## Proteins in exudate droplets of the fungus Cercospora armoraciae grown on potato dextrose agar

Cercospora armoraciae causes leaf spot disease on horseradish (Armoracia rusticana). Unlike other members of its genus, it releases droplets of liquid from its hyphae when grown on potato dextrose agar. Here, droplets were collected by capillary from 20-day-old cultures and their proteins were identified to explore what the exudate might contribute to infection. The exudate alone caused yellowing and necrosis when applied to wounded horseradish leaves.

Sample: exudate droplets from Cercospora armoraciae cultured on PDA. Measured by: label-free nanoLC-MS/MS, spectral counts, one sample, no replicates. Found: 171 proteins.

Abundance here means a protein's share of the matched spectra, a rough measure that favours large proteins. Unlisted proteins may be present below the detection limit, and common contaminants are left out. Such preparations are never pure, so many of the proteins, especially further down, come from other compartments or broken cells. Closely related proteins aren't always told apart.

rank,gene,name,amount (%)
1,CKM354_000002600,Glucose-methanol-choline oxidoreductase N-terminal domain-containing protein,6.2
2,CKM354_000878900,Glucose-methanol-choline oxidoreductase N-terminal domain-containing protein,5.7
3,CKM354_000831100,Cutinase,3.6
4,CB0940_00759,FAD/NAD(P)-binding domain-containing protein,3.3
5,CKM354_001161900,Glucose-methanol-choline oxidoreductase N-terminal domain-containing protein,3.3
6,CB0940_10038,Ecp2 effector protein-like domain-containing protein,2.5
7,katG,Catalase-peroxidase,1.7
8,CKM354_000288000,Superoxide dismutase,1.7
9,CKM354_000584000,Cerato-platanin,1.5
10,CKM354_001256800,Uncharacterized protein,1.5
11,CB0940_04941,CHRD domain-containing protein,1.4
12,CB0940_05543,Tyrosinase copper-binding domain-containing protein,1.2
13,CB0940_11021,Cellobiose dehydrogenase,1.1
14,CKM354_001128400,Ecp2 effector protein-like domain-containing protein,1.1
15,CKM354_001072700,Glucose-methanol-choline oxidoreductase N-terminal domain-containing protein,1.1
16,CKM354_001213000,Ecp2 effector protein-like domain-containing protein,1.1
17,CKM354_000434500,Uncharacterized protein,0.94
18,CKM354_000072900,Formate dehydrogenase,0.94
19,CKM354_000476700,Aldehyde dehydrogenase,0.94
20,CKM354_000665100,Peptidase M3A/M3B catalytic domain-containing protein,0.88
21,CKM354_000657800,Glycoside hydrolase family 3 N-terminal domain-containing protein,0.88
22,CKM354_001163700,tyrosinase,0.83
23,CKM354_000692200,Glucose-6-phosphate isomerase,0.83
24,CB0940_09819,Carboxypeptidase M14B,0.77
25,CKM354_000460100,Glycoside hydrolase family 92 protein,0.77
26,CB0940_09944,"Probable glucan endo-1,3-beta-glucosidase eglC",0.77
27,CKM354_000090500,F5/8 type C domain-containing protein,0.71
28,CB0940_05790,Uncharacterized protein,0.71
29,CB0940_07594,Uncharacterized protein,0.71
30,CKM354_000867600,DUF1996 domain-containing protein,0.71
31,CB0940_08677,Isoamyl acetate-hydrolyzing esterase 1,0.65
32,CKM354_000383000,Histidine kinase/HSP90-like ATPase domain-containing protein,0.65
33,CB0940_09607,Extracellular exo-inulinase inuE,0.59
34,CKM354_000363300,PH domain-containing protein,0.59
35,CKM354_000670700,Catalase core domain-containing protein,0.53
36,CKM354_000030400,Malate dehydrogenase,0.53
37,CB0940_05186,Glutamate dehydrogenase,0.53
38,CKM354_000781400,Aldehyde dehydrogenase,0.53
39,CB0940_09365,Hypotheticalsprotein,0.53
40,CB0940_09270,Putative deaminase,0.53
41,CKM354_000811200,Superoxide dismutase,0.53
42,CB0940_12027,Peptidyl-prolyl cis-trans isomerase,0.47
43,CB0940_12242,Saccharolysin,0.47
44,CKM354_000437600,Uncharacterized protein,0.47
45,CKM354_001059900,Uncharacterized protein,0.47
46,CKM354_000303400,GH64 domain-containing protein,0.47
47,CKM354_000132300,chitinase,0.47
48,CKM354_000050000,Fructose-bisphosphate aldolase,0.47
49,A0A2G5I5S9,Meiotically up-regulated protein,0.47
50,CB0940_03812,Glycoside hydrolase family 43 protein,0.47
51,CB0940_04392,Bifunctional solanapyrone synthase,0.47
52,CKM354_001277600,beta-glucosidase,0.47
53,CKM354_001122600,Nucleoside diphosphate kinase,0.47
54,CKM354_000707500,AB hydrolase-1 domain-containing protein,0.47
55,CKM354_000888000,Peptidase S1 domain-containing protein,0.47
56,CKM354_000947300,3-isopropylmalate dehydrogenase,0.41
57,CB0940_09170,Oxygen-dependent choline dehydrogenase,0.41
58,CB0940_11489,Peptidyl-prolyl cis-trans isomerase,0.41
59,CKM354_001188200,Beta-hexosaminidase,0.41
60,CB0940_06506,Beta-cyclopiazonate dehydrogenase,0.35
61,CKM354_000586500,GH16 domain-containing protein,0.35
62,CKM354_000837000,Uncharacterized protein,0.35
63,CKM354_001241700,Glycoside hydrolase family 32 protein,0.35
64,CKM354_000530100,"glucan 1,3-beta-glucosidase",0.35
65,CKM354_000359100,beta-glucosidase,0.35
66,CKM354_000356100,Ubiquitin 3 binding protein But2 C-terminal domain-containing protein,0.35
67,AHCY,adenosylhomocysteinase,0.35
68,CB0940_06065,Hypotheticalsprotein,0.35
69,CKM354_000645800,Inorganic pyrophosphatase,0.35
70,CKM354_000619600,Peroxidase,0.35
71,CB0940_11911,Peptide hydrolase,0.35
72,CKM354_000287600,FAS1 domain-containing protein,0.35
73,CKM354_001273200,Enolase,0.35
74,CKM354_000618200,Uncharacterized protein,0.29
75,CKM354_000007900,Heat shock protein 70,0.29
76,CB0940_09759,Probable Xaa-Pro aminopeptidase P,0.29
77,CB0940_03053,"Glucan 1,3-beta-glucosidase",0.29
78,CB0940_04251,Protein AIM2,0.29
79,CKM354_000659000,Carboxylic ester hydrolase,0.29
80,CB0940_07828,FAS1 domain-containing protein,0.29
81,CKM354_000339400,S-formylglutathione hydrolase,0.29
82,CKM354_000458200,FAD-binding PCMH-type domain-containing protein,0.29
83,CKM354_000434000,Phytase-like domain-containing protein,0.29
84,CKM354_000779000,Uncharacterized protein,0.29
85,CKM354_000607400,14-3-3 domain-containing protein,0.29
86,CKM354_001257000,Phosphorylcholine phosphatase,0.29
87,CKM354_001108100,Uncharacterized protein,0.29
88,CB0940_12088,alpha-amylase,0.24
89,CKM354_000458700,Cell wall glycoprotein,0.24
90,A0A2G5H9X3,Rho GDP-dissociation inhibitor,0.24
91,CKM354_000794400,Ubiquitin-like domain-containing protein,0.24
92,CKM354_000084000,Chitin-binding type-2 domain-containing protein,0.24
93,CKM354_000151400,6-phosphogluconolactonase,0.24
94,CKM354_000136700,Carbonic anhydrase,0.24
95,CKM354_000500400,KOW domain-containing protein,0.24
96,CKM354_000816600,Isochorismatase-like domain-containing protein,0.24
97,CKM354_000971800,alkaline phosphatase,0.24
98,CKM354_000969300,O-acetylhomoserine aminocarboxypropyltransferase,0.24
99,CKM354_001063500,DUF1996 domain-containing protein,0.24
100,CKM354_000372300,PABS domain-containing protein,0.24
101,CKM354_000478100,Signal peptide-containing protein,0.24
102,CKM354_001048000,Cofilin,0.24
103,CKM354_001292900,Heme haloperoxidase family profile domain-containing protein,0.24
104,CKM354_000368200,Small ribosomal subunit protein uS17 N-terminal domain-containing protein,0.24
105,CKM354_001173300,Amine oxidase domain-containing protein,0.24
106,RHO25_002356,FAD-binding PCMH-type domain-containing protein,0.24
107,CKM354_000416600,beta-glucosidase,0.24
108,CKM354_000573100,Guanine nucleotide-binding protein subunit beta-like protein,0.24
109,CKM354_000811300,Transaldolase,0.24
110,CB0940_03166,Galactose oxidase,0.24
111,CB0940_05486,Putative alpha/beta-glucosidase agdC,0.24
112,CB0940_04638,Alpha-mannosidase,0.24
113,RHO25_001262,Dipeptidyl peptidase 3,0.24
114,CB0940_07712,Putative glycosidase,0.24
115,CB0940_01629,Oxygen-dependent choline dehydrogenase,0.24
116,CB0940_01588,Versicolorin B synthase,0.24
117,CKM354_000003800,Heat shock protein Hsp88,0.24
118,CKM354_001220200,"Probable glucan endo-1,3-beta-glucosidase eglC",0.24
119,CKM354_001297600,Alpha-galactosidase,0.24
120,CKM354_001109000,Glucose-6-phosphate 1-dehydrogenase,0.24
121,CKM354_000950600,Glutamate carboxypeptidase,0.24
122,CKM354_000726700,5-methyltetrahydropteroyltriglutamate--homocysteine S-methyltransferase,0.24
123,CKM354_000541700,"Arabinogalactan endo-beta-1,4-galactanase",0.24
124,CKM354_000622000,Proteasome subunit alpha type,0.24
125,CKM354_001085000,Phosphatidic acid phosphatase type 2/haloperoxidase domain-containing protein,0.24
126,CKM354_001162000,L-ascorbate oxidase,0.24
127,CKM354_001226600,Glutathione hydrolase,0.18
128,CB0940_04682,Glucoamylase,0.18
129,CKM354_001100100,Carboxypeptidase M14B,0.18
130,CB0940_09939,Cell surface mannoprotein MP65,0.18
131,A0A2G5HGL0,"2,3-bisphosphoglycerate-independent phosphoglycerate mutase",0.18
132,ASD1,Rhamnogalacturonate lyase,0.18
133,CKM354_000424000,Ecp2 effector protein-like domain-containing protein,0.18
134,CB0940_03240,Beta-galactosidase,0.18
135,CB0940_02547,Uncharacterized protein,0.18
136,CKM354_000246000,Lysophospholipase,0.18
137,CKM354_000423700,Uncharacterized protein,0.18
138,CKM354_000127200,Profilin,0.18
139,CKM354_000846200,AA1-like domain-containing protein,0.18
140,CKM354_000851100,Lysophospholipase,0.18
141,CKM354_000920900,Thioredoxin domain-containing protein,0.18
142,CKM354_000144000,60S ribosomal protein L21-A,0.18
143,CKM354_000498300,Thioredoxin domain-containing protein,0.18
144,CKM354_000525400,NADP-dependent mannitol dehydrogenase,0.18
145,CKM354_000175800,GH16 domain-containing protein,0.18
146,CKM354_001071500,NmrA-like domain-containing protein,0.18
147,RPL17,60S ribosomal protein L17,0.18
148,CKM354_000517500,Uncharacterized protein,0.18
149,HNR,Hydroxynaphthalene reductase,0.18
150,CB0940_07515,Glutaminase A,0.18
151,CKM354_000160900,Tryptophan synthase beta chain-like PALP domain-containing protein,0.18
152,CKM354_000261300,Phosphoenolpyruvate carboxykinase (ATP),0.18
153,CKM354_000384300,Cupin type-2 domain-containing protein,0.18
154,CKM354_000093500,Phosphoglucomutase,0.18
155,CKM354_000342700,40S ribosomal protein S3,0.18
156,CKM354_000552400,"alpha-1,2-Mannosidase",0.18
157,CKM354_000519900,Lysophospholipase,0.18
158,CKM354_000376900,Transketolase,0.18
159,CKM354_000607700,Scytalone dehydratase-like domain-containing protein,0.18
160,CKM354_001261700,Proteasome subunit beta,0.18
161,CKM354_000854200,Cyclase,0.18
162,CKM354_000927400,tripeptidyl-peptidase II,0.18
163,CKM354_000022000,Actin,0.18
164,CKM354_000029500,Small ribosomal subunit protein uS7 domain-containing protein,0.18
165,CKM354_000328000,Citrate synthase,0.18
166,CKM354_000389500,ATP synthase subunit alpha,0.18
167,CKM354_000540300,Carboxylic ester hydrolase,0.18
168,CKM354_000183100,40S ribosomal protein S4,0.18
169,CKM354_000428700,Aspartate aminotransferase,0.18
170,CKM354_000739400,Glycoside hydrolase family 92 protein,0.18
171,CKM354_001270600,aspartyl aminopeptidase,0.18

The most abundant proteins are typical secreted fungal proteins: GMC-family oxidoreductases, a cutinase, Ecp2-like effector proteins and cerato-platanin. Glycoside hydrolases such as a glucan endo-1,3-beta-glucosidase and a chitinase are also present. Enzymes that handle reactive oxygen, including catalase-peroxidase and superoxide dismutases, also rank high. Proteins are listed under identifiers from related Cercospora species. Cytoplasmic enzymes such as enolase and fructose-bisphosphate aldolase may come from lysed hyphae. Values are each protein's share of all spectra, not absolute amounts.